# Endoplasmic reticulum membrane protein 65 (EMP65) in Saccharomyces cerevisiae

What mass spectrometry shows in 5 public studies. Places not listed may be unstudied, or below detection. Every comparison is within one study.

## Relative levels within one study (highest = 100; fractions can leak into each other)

* fractions of cultured cells: ER membranes, Rtn1 immunoisolation 100, carbonate-washed membranes 17, crude membranes 7, whole 3

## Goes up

* Sam37 S194E,S199E,T201E phosphomimetic mutant vs wild type, both at 37 °C — mitochondria isolated from Saccharomyces cerevisiae YPH499 cells — 1.6× (n=4)

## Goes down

* 37 °C vs 23 °C in wild type — mitochondria isolated from Saccharomyces cerevisiae YPH499 cells — 2.1× (n=4)

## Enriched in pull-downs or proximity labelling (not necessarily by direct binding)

* microcystin-LR beads (exponentially growing cells) vs empty beads — pull-downs from Saccharomyces cerevisiae cell lysates — quantified only in MCLR exponential (n=3)

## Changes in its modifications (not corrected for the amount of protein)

* S22 phosphorylation (P40085): rapamycin for 1 h vs untreated, in npr1 deletion cells — Saccharomyces cerevisiae cells grown in synthetic dextrose complete medium — 1.7× lower (n=3)
* S22 phosphorylation (P40085): nitrogen starvation vs exponential growth, wild type — Saccharomyces cerevisiae wild-type cells grown in synthetic dextrose complete medium — 1.8× lower (n=6)
* T517 phosphorylation (P40085): nitrogen starvation vs exponential growth, wild type — Saccharomyces cerevisiae wild-type cells grown in synthetic dextrose complete medium — 2.5× lower (n=6)